Arabidopsis thaliana PRR2 (Pinoresinol reductase 2) [Q9SVP6]

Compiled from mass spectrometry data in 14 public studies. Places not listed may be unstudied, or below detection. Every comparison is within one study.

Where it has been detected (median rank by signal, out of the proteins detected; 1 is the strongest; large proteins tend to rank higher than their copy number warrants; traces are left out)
* root	no. 1700 of 6600 (5 studies, 880 to 2800)
* seedling	no. 1900 of 5800 (7 studies, 840 to 3500)

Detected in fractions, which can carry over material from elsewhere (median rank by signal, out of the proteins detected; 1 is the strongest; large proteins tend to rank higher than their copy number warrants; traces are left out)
* hypocotyl, cytosol	no. 580 of 2900 (1 study)

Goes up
* Arabidopsis thaliana Col-0 plants | nitrogen starvation vs control with nitrogen | 1.8-fold (n=4)
* Arabidopsis thaliana plants | nitrogen starvation vs control with nitrogen, in atg5 knockout | 1.9-fold (n=4)
* Arabidopsis thaliana plants | nitrogen starvation vs control with nitrogen, in atg7 knockout | 1.6-fold (n=4)